Title: Cystathionine gamma-synthase (metB), Staphylococcus aureus

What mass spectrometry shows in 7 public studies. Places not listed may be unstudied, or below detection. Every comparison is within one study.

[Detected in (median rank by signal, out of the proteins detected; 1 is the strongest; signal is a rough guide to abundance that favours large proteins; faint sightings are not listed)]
- cultured cells  rank 700 of 1400 (6 studies, 340 to 1000)

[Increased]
- Stk1 (pknB) disruption vs control sdrE disruption — Staphylococcus aureus USA300 JE2 transposon mutants grown overnight in Todd Hewitt broth — 1.6× (n=4)

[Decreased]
- cefazolin (16 µg/mL) vs untreated — Staphylococcus aureus USA300 JE2 cultures in BHI broth — 1.7× (n=3)